Title: Bos taurus RPL31 Large ribosomal subunit protein eL31

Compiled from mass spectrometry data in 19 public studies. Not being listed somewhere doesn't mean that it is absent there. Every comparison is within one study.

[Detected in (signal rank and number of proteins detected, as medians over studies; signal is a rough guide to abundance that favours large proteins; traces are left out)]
myoblasts | no. 110 of 4800 (1 study)
granulosa cells | no. 120 of 4100 (1 study)
cumulus cells | no. 230 of 2100 (1 study)
submandibular gland | no. 320 of 3100 (1 study)
testis | no. 380 of 4400 (1 study)
MDBK cells | no. 360 of 3100 (1 study)
MDBK cells (Bos taurus with Caprine alphaherpesvirus 1) | no. 390 of 3100 (1 study)
anterior pituitary | no. 650 of 3800 (1 study)
blastocyst | no. 640 of 2000 (1 study)
4-6 cell embryo | no. 690 of 1600 (1 study)
8-12 cell embryo | no. 840 of 1600 (1 study)
kidney | no. 1500 of 5200 (1 study)
embryo | no. 970 of 1700 (1 study)
rumen epithelium | no. 1400 of 3000 (1 study)
corpus luteum | no. 1200 of 1700 (1 study)
arcuate nucleus | no. 2800 of 4300 (1 study)

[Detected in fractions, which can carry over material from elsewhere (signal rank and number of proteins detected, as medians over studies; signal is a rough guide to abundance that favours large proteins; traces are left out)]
uterine fluid, extracellular vesicles | no. 220 of 1600 (2 studies, 180 to 260)
ovarian medulla, decellularized extracellular matrix | no. 360 of 2200 (1 study)
blood serum, filter-retained particles | no. 270 of 1100 (1 study)
ovarian cortex, decellularized extracellular matrix | no. 430 of 1900 (1 study)
rod outer segments, membranes | no. 580 of 2900 (1 study)

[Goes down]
estrous cycle day 8-12 vs day 5-7, in corpus luteum of German Fleckvieh dairy cows: 1.9x (n=8)
conventional differentiation medium vs undifferentiated myoblasts in myoblast medium, in primary bovine myoblast lines derived from skeletal muscle and expanded in culture: 1.9x (n=2)

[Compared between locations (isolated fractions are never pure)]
outer cortex region 1 vs outer cortex region 2, in insoluble fraction of lens cortex fiber cells from bovine lenses: 2.4x higher (n=4)